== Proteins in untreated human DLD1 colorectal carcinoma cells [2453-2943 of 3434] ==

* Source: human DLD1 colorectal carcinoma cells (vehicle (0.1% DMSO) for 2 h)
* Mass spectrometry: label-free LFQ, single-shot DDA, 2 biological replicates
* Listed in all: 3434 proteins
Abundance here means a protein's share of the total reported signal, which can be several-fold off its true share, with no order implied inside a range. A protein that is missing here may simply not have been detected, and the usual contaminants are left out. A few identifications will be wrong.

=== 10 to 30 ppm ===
* AAGAB
* ABLIM1
* ACAD8
* ACSF2
* ACSL5
* ACTR1B
* ADAM9
* AGFG1
* AGPAT5
* AIF1L
* AKAP9
* ALPG/ALPP
* ANAPC5
* ANK3
* ANKHD1
* ANKRD28
* ARFGAP1
* ARFGEF2
* ARHGEF12
* ARK2N
* ASF1A
* ASF1B
* ASMTL
* ATL2
* ATL3
* ATP13A1
* ATP6V0D1
* ATP6V1D
* ATRX
* BACC1
* BAZ1A
* BOD1L1
* BRCC3
* BRD2
* BROX
* BUD13
* BUD23
* C5orf22
* CASP7
* CC2D1A
* CCDC50
* CCNK
* CDC123
* CDC27
* CDK12
* CDK9
* CHCHD10
* CHCHD5
* CHEK1
* CHMP2A
* CHP1
* CIZ1
* CLIP1
* CMTR1
* COA3
* COG4
* COMMD3
* COMMD9
* COPS7A
* COQ9
* COX7A2L
* CPVL
* CTCF
* CUL4A
* CUL5
* DCTD
* DDRGK1
* DDX41
* DDX52
* DERA
* DHPS
* DHRS1
* DIP2B
* DIS3L2
* DLG3
* DNAAF5
* DNAJC5
* DNASE2
* DOHH
* DPM3
* DTX3L
* DUSP3
* EDC3
* EIF1AD
* EIF2B4
* EIF4E2
* EMC1
* EMC2
* EPS15
* EPS15L1
* ERAL1
* ERBIN
* ERLIN1
* EXOC1
* EXOC4
* EXOC7
* EXOSC2
* EXOSC9
* EYA3
* FAIM
* FAM114A2
* FAM120B
* FAM169A
* FAM91A1
* FASTKD5
* FHL3
* FLOT1
* FLOT2
* FNBP1L
* FOXA1
* FOXK1
* FRG1
* GATD3
* GBA1
* GEMIN6
* GID8
* GINS1
* GNA11
* GNPDA2
* GOLGA3
* GOLGA4
* GOLM2
* GPT2
* GRK2
* GSK3A
* GSTM4/GSTM1
* GSTZ1
* GTF2E1
* GTF3C1
* GTF3C2
* GTPBP1
* GTPBP10
* GUK1
* HDHD2
* HEATR3
* HERC4
* HGFAC
* HIGD1A
* HINT3
* HRAS
* HS2ST1
* HSD17B11
* HSD17B8
* HYPK
* IMPA1
* INTS13
* IRF2BP1
* IRF3
* ISY1
* ITPK1
* ITPR3
* KCMF1
* KDM2A
* KIF21A
* KIF4A/KIF4B
* KNOP1
* KRR1
* LAMP2
* LAMTOR4
* LARP7
* LGALS3BP
* LGALSL
* LMCD1
* LRRC42
* LRRC58
* LSM14B
* MAD1L1
* MAP1S
* MAP2K3
* MAP3K20
* MAPK13
* MAPRE2
* MAVS
* MBOAT7
* MEPCE
* MESD
* METTL26
* MRE11
* MRPL18
* MRPL19
* MRPL22
* MRPL43
* MRPL50
* MRPL53
* MRPS11
* MRPS12
* MRPS17
* MRPS18A
* MRPS25
* MRPS5
* MRPS6
* MRTFB
* NAA35
* NCBP3
* NDUFA6
* NDUFAF7
* NDUFB3
* NDUFB4
* NDUFB8
* NDUFS4
* NELFB
* NELFCD
* NHSL3
* NMRAL1
* NQO2
* NR2F2/NR2F1
* NSD2
* NSDHL
* NT5C
* NT5C2
* NT5E
* NUDT1
* NUDT16L1
* NUP43
* NVL
* OSBPL9
* OXSM
* P3H1
* P4HA2
* PAF1
* PARP4
* PC
* PCF11
* PDCL3
* PDS5B
* PEX19
* PHAX
* PHRF1
* PINX1
* PLBD1
* PMVK
* POGLUT3
* POLA1
* POLD3
* POLE3
* POLR1B
* POLR1E
* PON2
* PPFIA1
* PPP1R11
* PPP1R2/PPP1R2B
* PPP2R5E
* PPP4R1
* PPP6R1
* PPWD1
* PRKACA
* PROCR
* PRPF38B
* PRPF39
* PRSS23
* QPRT
* QRICH1
* QRSL1
* QTRT1
* QTRT2
* RAB3GAP2
* RAB5A
* RABGGTA
* RACGAP1
* RAD18
* RANBP10
* RANBP9
* RBM27
* RBM33
* RCOR1
* RDH13
* RELCH
* REPS1
* RGS10
* RHPN2
* RIOK2
* RLIG1
* RPE
* RPP30
* RPRD1A
* RPRD2
* RSU1
* RTCA
* RTN3
* SCAF8
* SDHB
* SEC11A
* SEC24D
* SETD3
* SETD7
* SGPL1
* SH2D4A
* SHROOM3
* SIRT3
* SMARCC2
* SMARCD2
* SMYD5
* SNAPIN
* SNTB2
* SNX27
* SOX9
* SP1
* SPAG7
* SPOUT1
* SPTLC2
* SRFBP1
* SRPK2
* STRBP
* STRN4
* STX12
* STX7
* SULT2B1
* SUPV3L1
* SURF2
* SVIL
* TACC1
* TAF10
* TBCE
* TBL2
* TCAF1
* TCEAL4
* TEX10
* TFIP11
* THG1L
* THOC6
* THOC7
* THYN1
* TIMM8A
* TMF1
* TOM1L1
* TOR1AIP1
* TOR1AIP2
* TPP1
* TPX2
* TRIAP1
* TRIM16/TRIM16L
* TRIM24
* TRIM26
* TRIM32
* TRIP11
* TRMT2A
* TRUB1
* TSG101
* TSTD1
* TTC19
* TUBGCP3
* UBE4A
* UBXN4
* USP3
* USP8
* UTRN
* VAT1
* VCPIP1
* VPS26B
* VPS28
* WAC
* WASHC5
* WDR33
* WDR48
* WDR70
* WRAP53
* WTAP
* XAB2
* YIPF3
* YME1L1
* YTHDC1
* YTHDC2
* ZC3H18
* ZCRB1
* ZFP91
* ZNF428
* ZNF593
* ZNF638
* ZRANB2

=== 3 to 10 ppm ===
* ABRAXAS2
* ABT1
* ACADS
* ACBD5
* ACTR10
* ALG1
* AMDHD2
* AP3S1
* ARIH2
* ARL6IP5
* BABAM1
* BAG5
* BAZ1B
* BPNT2
* CA2
* CASP6
* CBR3
* CCDC51
* CDK5
* CDK5RAP1
* CERS2
* CHML
* CHTF18
* CNOT7
* COMMD8
* CPPED1
* CPSF2
* CRIPT
* CRYZL1
* CUL2
* DHCR7
* DNAJC3
* ECSIT
* EIF2D
* ENDOG
* ERCC6L
* FANCD2
* FBXO30
* FCHO2
* FNBP4
* GDA
* GIT1
* GLTP
* GOLIM4
* GRHL2
* H1-10
* HACD3
* HDHD3
* HECTD3
* HIP1R
* HMGCL
* ILVBL
* INTS14
* INTS3
* ITGAV
* LACTB
* LPCAT1
* MAIP1
* MAP2K4
* MARS2
* MAZ
* MCFD2
* MED15
* METTL5
* MLKL
* MRPL23
* MRPL27
* MRPL55
* MRPL9
* MTHFS
* MYO5B
* NEDD1
* NFKB2
* NOL7
* NRBP1
* NSUN5
* NUDT2
* NUP58
* OSBPL11
* PAIP2
* PARP14
* POLA2
* PRORP
* PRP4K
* PSMG3
* PURA
* RABEP2
* RBM19
* RBM42
* RCC1L
* RDH11
* RING1
* RIOK1
* RNF14
* RPUSD2
* SDF2
* SHPK
* SP100
* SRSF4
* STK38L
* STRN3
* SWAP70
* SYTL2
* TBC1D15
* TBC1D9B
* TJP3
* TMED3
* TNRC6B
* TOX4
* TRMT61A
* TWSG1
* UBE2G2
* UBL4A
* USP19
* USP22
* VPS51
* WBP4
* WDR6
* WNK1
* XPO4
* ZFAND1
* ZNF787